== Mus musculus Ror1 Inactive tyrosine-protein kinase transmembrane receptor ROR1 [Q9Z139] ==

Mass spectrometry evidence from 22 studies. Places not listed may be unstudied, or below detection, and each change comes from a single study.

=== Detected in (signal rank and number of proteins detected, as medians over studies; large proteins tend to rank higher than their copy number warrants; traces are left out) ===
- glomeruli	no. 2900 of 9700 (1 study)
- thoracic aorta	no. 2700 of 7900 (1 study)
- kidney glomerulus	no. 3300 of 8800 (1 study)
- pericytes	no. 2500 of 5000 (1 study)
- podocytes	no. 3300 of 7400 (1 study)
- glomerulus	no. 3100 of 6200 (4 studies, 2100 to 4200)
- cardiac outflow tract	no. 3100 of 6200 (1 study)
- hepatoma cells	no. 4300 of 8600 (1 study)
- NIH-3T3 cells	no. 4000 of 6800 (1 study)
- embryo head	no. 4400 of 7400 (1 study)
- cortical astrocytes	no. 4500 of 6500 (1 study)
- lung	no. 5900 of 9100 (2 studies, 5400 to 6400)
- visceral adipose tissue	no. 6000 of 8700 (1 study)
- hippocampus	no. 5900 of 8400 (1 study)

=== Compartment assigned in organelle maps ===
- plasma membrane	E14TG2a cells

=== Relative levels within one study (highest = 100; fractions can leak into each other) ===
- fractions of 4T1 cells: small extracellular vesicles 100, motile vesicles 28, blebbisomes 18, 2800 g pellet 16, down to large extracellular vesicles 11

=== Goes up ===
- 72 h vs 0 h [mouse embryonic stem cell-derived gastruloids]: quantified only in 72 h (n=3)
- 96 h vs 0 h [mouse embryonic stem cell-derived gastruloids]: quantified only in 96 h (n=3)
- medium from Atg7 knockout adipocytes vs medium from wild type adipocytes, both on high-fat diet [medium conditioned for 24 h by gonadal white adipose tissue adipocytes from high-fat-diet-fed mice]: 1.7× (n=4)
- liver-specific Uox knockout vs control [kidney of mice with hepatocyte-specific Uox deletion and control mice]: 1.5× (n=6)
- bleomycin-induced fibrosis at day 28 vs healthy day 0 [lung tissue of mice]: 1.8× (n=4)

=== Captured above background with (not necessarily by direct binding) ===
- PSD95 intrabody-TurboID vs control TurboID, wild-type mice, 1 month [biotinylated proteins captured from hippocampal CA1 pyramidal neurons of mice]: 3.9× (n=4)
- PSD95 intrabody-TurboID vs control TurboID, AppNL-G-F mice, 6 months [biotinylated proteins captured from hippocampal CA1 pyramidal neurons of mice]: 4.6× (n=4)
- PSD95 intrabody-TurboID vs control TurboID [biotinylated proteins captured from hippocampal CA1 pyramidal neurons of mice]: 2.8× (n=4)

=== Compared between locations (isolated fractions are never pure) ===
- MoVes vs small EVs [extracellular vesicles from mouse 4T1 breast cancer cells]: 3.2× lower (n=3)
- MoVes vs large EVs [extracellular vesicles from mouse 4T1 breast cancer cells]: 1.9× higher (n=3)